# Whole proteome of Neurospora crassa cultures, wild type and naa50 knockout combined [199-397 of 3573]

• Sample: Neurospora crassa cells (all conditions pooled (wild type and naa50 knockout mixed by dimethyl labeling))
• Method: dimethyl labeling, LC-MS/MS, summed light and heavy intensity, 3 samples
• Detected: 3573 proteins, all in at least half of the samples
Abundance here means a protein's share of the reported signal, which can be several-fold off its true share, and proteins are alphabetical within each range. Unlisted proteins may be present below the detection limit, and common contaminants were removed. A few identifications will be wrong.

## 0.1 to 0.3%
gene,protein name
arg-6,"Protein arg-6, mitochondrial"
cox-6,"Cytochrome c oxidase subunit 6, mitochondrial"
cpr2,Peptidyl-prolyl cis-trans isomerase B
drh-9,ATP-dependent RNA helicase ded1
gfa1,Glucosamine-fructose-6-phosphate aminotransferase
hh2a,Histone H2A
his-6,Imidazole glycerol phosphate synthase hisHF
ilv-4,Acetolactate synthase small subunit
ilv-6,Branched-chain-amino-acid aminotransferase
leu-1,3-isopropylmalate dehydrogenase
leu-2,3-isopropylmalate dehydratase
lys-7,Homoisocitrate dehydrogenase
NCU00414,Adenosine kinase
NCU00644,ATP synthase subunit G
NCU01966,Ribosomal protein L37
NCU02044,Obg-like ATPase 1
NCU02134,Transcription factor
NCU02380,Threonyl-tRNA synthetase
NCU02438,Dihydrolipoamide succinyltransferase
NCU02771,Uroporphyrinogen decarboxylase
NCU02888,GST N-terminal domain-containing protein
NCU04020,Lysine--tRNA ligase
NCU04292,Branched-chain-amino-acid aminotransferase
NCU04449,Prolyl-tRNA synthetase
NCU06556,Thioredoxin II
NCU06652,S-(hydroxymethyl)glutathione dehydrogenase
NCU07182,40S ribosomal protein S24
NCU07982,Acetolactate synthase
NCU08195,Arginyl-tRNA synthetase
NCU08434,5-methyltetrahydropteroyltriglutamate-homocysteine methyltransferase
NCU08894,Glutamyl-tRNA synthetase
NCU16466,Nucleic acid-binding protein
nuo78,"NADH-ubiquinone oxidoreductase 78 kDa subunit, mitochondrial"
rho-1,Rho-type GTPase
rps-14,Small ribosomal subunit protein uS11
rps-28,Small ribosomal subunit protein eS28
tca-10,"Succinate dehydrogenase [ubiquinone] iron-sulfur subunit, mitochondrial"

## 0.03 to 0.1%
symbol,protein name
1A9.200,Eukaryotic translation initiation factor 3 subunit F
ace-3,Pyruvate dehydrogenase E1 component subunit beta
acu-3,Isocitrate lyase
acu-9,"Malate synthase, glyoxysomal"
adk-1,Adenylate kinase
arg-8,"Acetylornithine aminotransferase, mitochondrial"
aro-2,Chorismate synthase aro-2
aro-6,Phospho-2-dehydro-3-deoxyheptonate aldolase
atp7,"ATP synthase subunit d, mitochondrial"
B9K17.150,"Arginine biosynthesis bifunctional protein ArgJ, mitochondrial"
bli-3,Protein bli-3
cat-3,Catalase-3
cbs-2,"Putative serine hydroxymethyltransferase, mitochondrial"
ccp-1,"Cytochrome c peroxidase, mitochondrial"
cmd-1,Calmodulin
cox-2,Cytochrome c oxidase subunit 2
crn,Coronin
cys-2,Assimilatory sulfite reductase
cyt-1,"Cytochrome c1, heme protein, mitochondrial"
cyt-19,"ATP-dependent RNA helicase cyt-19, mitochondrial"
egt-1,Ergothioneine biosynthesis protein 1
egt-2,Hercynylcysteine sulfoxide lyase
emp-1,Phosphotransferase
erp38,Protein disulfide-isomerase erp38
fdh,Formate dehydrogenase
fes-1,"Cytochrome b-c1 complex subunit Rieske, mitochondrial"
fim,Fimbrin
fkr-2,FK506-binding protein 1A
fox-2,Peroxisomal hydratase-dehydrogenase-epimerase
fpp,Farnesyl pyrophosphate synthase
gcy-3,Aldose reductase
gsy-1,Glycogen [starch] synthase
gul-1,Cell wall biogenesis protein phosphatase Ssd1
his-2,ATP phosphoribosyltransferase
hom-1,Aspartate-semialdehyde dehydrogenase
int-6,Eukaryotic translation initiation factor 3 subunit E
lys-3,L-aminoadipate-semialdehyde dehydrogenase large subunit
mbf-1,Multiprotein-bridging factor 1
mcr-1,NADH-cytochrome b5 reductase 2
mic60,MICOS complex subunit mic60
mrp-3,"Dihydrolipoyllysine-residue acetyltransferase component of pyruvate dehydrogenase complex, mitochondrial"
mrpl12,Large ribosomal subunit protein bL12m
NCU00177,Phosphoribosylformylglycinamidine cyclo-ligase
NCU00443,Ran-specific GTPase-activating protein 1
NCU00488,Protein phosphatase PP2A regulatory subunit A
NCU00522,Cystathionine beta-lyase
NCU00673,Serine protease p2
NCU00680,2-methylcitrate dehydratase
NCU00743,Glycogen debranching enzyme
NCU00792,Branched-chain-amino-acid aminotransferase
NCU00884,NAD dependent epimerase/dehydratase
NCU01402,"Indoleamine 2,3-dioxygenase"
NCU01424,DUF636 domain-containing protein
NCU01443,Seryl-tRNA synthetase
NCU01546,Coproporphyrinogen III oxidase
NCU01587,Cofilin
NCU01768,Glyco_hydro_63 domain-containing protein
NCU01821,Alanine-glyoxylate aminotransferase
NCU01843,T-complex protein 1 subunit gamma
NCU02124,"Dienelactone hydrolase, variant"
NCU02207,T-complex protein 1 subunit beta
NCU02263,Sec14 cytosolic factor
NCU02464,Neuronal-specific septin-3
NCU02475,Glycine cleavage system P protein
NCU02480,Short-chain dehydrogenase/reductase
NCU02510,Clathrin heavy chain
NCU02580,Fumarate reductase Osm1
NCU02623,Mitochondrial hypoxia responsive domain-containing protein
NCU02695,HMG box domain-containing protein
NCU02701,Dipeptidyl peptidase 3
NCU02727,Aminomethyltransferase
NCU02810,Eukaryotic translation initiation factor 2 gamma subunit
NCU02887,Voltage-gated potassium channel beta-2 subunit
NCU03076,Multifunctional fusion protein
NCU03117,Inosine-5'-monophosphate dehydrogenase
NCU03126,HMG box domain-containing protein
NCU03151,Peroxiredoxin
NCU03194,Phosphoribosylaminoimidazole carboxylase
NCU03370,CAP20-virulence factor
NCU03425,Threonine synthase
NCU03558,Mitochondrial ATP synthase epsilon chain domain-containing protein
NCU03877,C-1-tetrahydrofolate synthase
NCU03893,Short-chain dehydrogenase/reductase SDR
NCU03935,Homoserine dehydrogenase
NCU04334,Chaperonin
NCU04370,Ubiquitin-activating enzyme E1 1
NCU04380,Acyl-CoA synthetase
NCU04569,5-oxoprolinase
NCU04579,Dihydroxy-acid dehydratase
NCU04600,Protein phosphatase 2C isoform gamma
NCU04790,"Eukaryotic peptide chain release factor GTP-binding subunit, variant"
NCU04826,ELK domain-containing protein
NCU05095,Phenylalanyl-tRNA synthetase subunit alpha
NCU05220,ATP synthase subunit F
NCU05270,Mitochondrial translation initiation factor IF-2
NCU05429,"1,4-alpha-glucan branching enzyme"
NCU05454,Glycerol-3-phosphate dehydrogenase
NCU05498,DUF6699 domain-containing protein
NCU05642,Cysteinyl-tRNA synthetase
NCU05937,GDP-mannose pyrophosphorylase
NCU06397,Profilin
NCU06464,Translationally-controlled tumor protein homolog
NCU06923,Methionine aminopeptidase
NCU07112,Pyr_redox_2 domain-containing protein
NCU07117,Ornithine-N5-oxygenase
NCU07240,Aflatoxin B1 aldehyde reductase member 2
NCU07319,Coatomer subunit beta
NCU07380,Eukaryotic translation initiation factor 3 subunit D
NCU07458,Phosphoacetylglucosamine mutase
NCU07567,T-complex protein 1 subunit theta
NCU07733,Electron transfer flavoprotein beta-subunit
NCU07735,Grp1p
NCU07755,Tyrosine--tRNA ligase
NCU07859,Cyclopropane-fatty-acyl-phospholipid synthase
NCU07868,MIF4G domain-containing protein
NCU07936,NMDA receptor-regulated protein 1
NCU08002,Carnitine acetyl transferase
NCU08216,Cystathionine beta-synthase
NCU08277,Eukaryotic translation initiation factor 2 alpha subunit
NCU08297,Cell division control protein 3
NCU08685,Phosphoribosylformylglycinamidine synthase
NCU08882,NAD binding Rossmann fold oxidoreductase
NCU08920,ATP-binding cassette sub-family F member 2
NCU08946,Prohibitin
NCU08960,Large ribosomal subunit protein P1
NCU09076,ATP-dependent RNA helicase
NCU09116,Aromatic aminotransferase Aro8
NCU09119,ATP synthase subunit gamma
NCU09700,T-complex protein 1 subunit eta
NCU09789,Adenylosuccinate synthetase
NCU09911,Formyltetrahydrofolate deformylase
NCU10058,Phosphoglucomutase 2
NCU10066,Coatomer subunit alpha
NCU11356,Phenazine biosynthesis PhzC/PhzF protein
NCU16844,"Cytochrome b-c1 complex subunit 10, mitochondrial"
ncw-1,Non-anchored cell wall protein 1
nit-6,Nitrite reductase [NAD(P)H]
nop-1,rRNA 2'-O-methyltransferase fibrillarin
nop-58,Nucleolar protein 58
ntf2,Nuclear transport factor 2
pep-4,Vacuolar protease A
prt-1,Eukaryotic translation initiation factor 3 subunit B
qcr6,"Cytochrome b-c1 complex subunit 6, mitochondrial"
ran,GTP-binding nuclear protein GSP1/Ran
rpl-12,Large ribosomal subunit protein uL11
rpl-30,Large ribosomal subunit protein eL30
rpn-1,26S proteasome regulatory subunit rpn-1
rps-0,Small ribosomal subunit protein uS11
ser-7,Phosphoserine aminotransferase
sod-1,Superoxide dismutase [Cu-Zn]
tba-1,Tubulin alpha-A chain
tba-2,Tubulin alpha-B chain
tca-14,Fumarate hydratase
tca-8,"Succinate--CoA ligase [ADP-forming] subunit alpha, mitochondrial"
tif-34,Eukaryotic translation initiation factor 3 subunit I
tom70,Mitochondrial import receptor subunit tom70
tpm,Tropomyosin
trp-3,Tryptophan synthase
vma-1,V-type proton ATPase catalytic subunit A
vma-2,V-type proton ATPase subunit B
vtr-7,Small COPII coat GTPase sar1
ypt-1,GTP-binding protein ypt1